# Mettl27 (Methyltransferase like 27) in Mus musculus

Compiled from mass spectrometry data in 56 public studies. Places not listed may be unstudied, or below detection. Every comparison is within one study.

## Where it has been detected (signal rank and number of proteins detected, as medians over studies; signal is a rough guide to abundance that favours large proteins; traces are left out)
* reticulocytes | #1700 of 2500 (1 study)
* mast cells | #2800 of 6600 (1 study)
* pancreatic epithelial cells | #2700 of 5400 (1 study)
* kidney | #3200 of 7300 (6 studies, 1800 to 4500)
* kidney tubules | #3000 of 6100 (2 studies, 2600 to 3400)
* nucleus pulposus | #2500 of 4300 (1 study)
* alveolar type 2 cells | #2400 of 3700 (1 study)
* spinal cord stem cell cultures | #3500 of 7700 (1 study)
* pancreatic islets | #3200 of 5900 (1 study)
* liver | #3200 of 5800 (23 studies, middle half 2700 to 3700)
* CGR8 cells | #3300 of 6000 (1 study)
* gonadal adipose tissue | #3400 of 6400 (1 study)
* hepatocytes | #3900 of 7700 (2 studies, 3000 to 4700)
* bEnd.3 cells | #3400 of 5600 (1 study)
* podocytes | #4000 of 7400 (1 study)
* glomerulus | #4100 of 7400 (2 studies, 3100 to 5100)
* testis | #4600 of 8900 (2 studies, 3900 to 5300)
* subcutaneous white adipose tissue | #4000 of 6100 (1 study)
* lung | #4700 of 8200 (4 studies, 2400 to 5800)
* BV-2 cells | #4800 of 8100 (1 study)
* kidney glomerulus | #5000 of 8800 (1 study)
* gonadal white adipocytes | #4700 of 7600 (1 study)
* intestine | #4800 of 7800 (2 studies, 4400 to 5200)
* spleen | #5000 of 8300 (3 studies, 5000 to 5300)
* lung fibroblasts | #4800 of 7100 (1 study)
* CD8+ T cells | #5000 of 7700 (1 study)
* colon | #5000 of 7500 (1 study)
* large intestine | #5100 of 7300 (1 study)
* brain | #6500 of 11000 (1 study)

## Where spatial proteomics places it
* cytoplasm | liver

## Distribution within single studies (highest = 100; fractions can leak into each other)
* kidney 100, liver 93, brain 36

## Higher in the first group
* mouse E14Tg2a embryonic stem cells | CHIR99021 only (PD0325901 withdrawn) for 3 days vs 2iL | 2× (n=3)
* mouse E14Tg2a embryonic stem cells | PD0325901 only (CHIR99021 withdrawn) for 3 days vs 2iL | 2.5× (n=3)
* female 1.8 XX mouse embryonic stem cells | XO vs XX wild type | 1.7× (n=6)
* mouse E14 embryonic stem cells | mTOR inhibitor (48 h) vs untreated | 2.9× (n=3)
* mouse EPP2 pancreatic cancer cells with doxycycline-induced Cas9 | 50 nM rapamycin (40 h) vs DMSO in Ctu1 knockout cells | 2.2× (n=5)
* mouse EPP2 pancreatic cancer cells with doxycycline-induced Cas9 | 50 nM rapamycin (40 h) vs DMSO in Elp3 knockout cells | 2.2× (n=5)
* pancreatic islets of female mice | beta-cell Vps41 knockout vs floxed control | 1.7× (n=3)

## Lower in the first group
* single pre-implantation mouse embryos | FOXO inhibitor vs none, both under mTOR inhibitor for 2 days | 2.2× (n=5)
* distal colon of mice | treated vs untreated | 1.5× (n=8)
* mouse embryonic stem cell-derived gastruloids | 96 h vs 0 h | 1.7× (n=3)
* medium conditioned for 24 h by gonadal white adipose tissue adipocytes from high-fat-diet-fed mice | medium from Atg7 knockout adipocytes vs medium from wild type adipocytes, both on high-fat diet | 1.9× (n=4)
* intestinal epithelial cells isolated from the colon of mice | wild-type Citrobacter rodentium infection vs uninfected | 2.2× (n=2)
* Lin-negative leukemia stem cells sorted from spleens of leukemic mice | Slc6a6 (TauT) knockout vs wild type | 2.1× (n=5)
* liver of mice | CDAHFD vs regular chow | 1.9× (n=6)
* spleen of C57BL/6J mice | 4 weeks vs 1 week of age | 1.5× (n=10)

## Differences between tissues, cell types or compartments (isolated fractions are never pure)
* Mus musculus | kidney vs brain | 2.7× higher (n=2)
* Mus musculus | liver vs brain | 2.5× higher (n=2)